== MACROH2A1 Core histone macro-H2A, Felis catus ==

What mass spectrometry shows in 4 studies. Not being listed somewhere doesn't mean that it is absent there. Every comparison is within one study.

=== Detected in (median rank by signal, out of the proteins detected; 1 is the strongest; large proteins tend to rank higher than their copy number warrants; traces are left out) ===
* renal medulla  #500 of 2400 (1 study)
* oocytes  #630 of 3200 (1 study)
* renal cortex  #730 of 2600 (1 study)
* connective tissue  #620 of 1800 (1 study)
* blood serum  #650 of 1600 (1 study)
* skeletal muscle  #1200 of 2100 (1 study)